# Gallus gallus UBA domain-containing protein (LOC407092)

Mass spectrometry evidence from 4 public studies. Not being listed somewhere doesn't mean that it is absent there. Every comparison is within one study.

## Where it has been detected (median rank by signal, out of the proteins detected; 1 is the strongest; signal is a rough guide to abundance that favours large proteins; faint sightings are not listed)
* DT40 cells: rank 1700 of 6100 (1 study)
* midbrain: rank 1800 of 5800 (1 study)
* bursa of Fabricius (Gallus gallus with Reticuloendotheliosis virus): rank 2000 of 5600 (1 study)
* chondrogenic micromass culture: rank 2600 of 5900 (1 study)

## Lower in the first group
* day 15 vs day 1 of chondrogenic culture [chondrogenic micromass cultures from chicken embryonic limb bud chondroprogenitor cells]: 3.2-fold (n=3)
* day 6 vs day 1 of chondrogenic culture [chondrogenic micromass cultures from chicken embryonic limb bud chondroprogenitor cells]: 5.9-fold (n=3)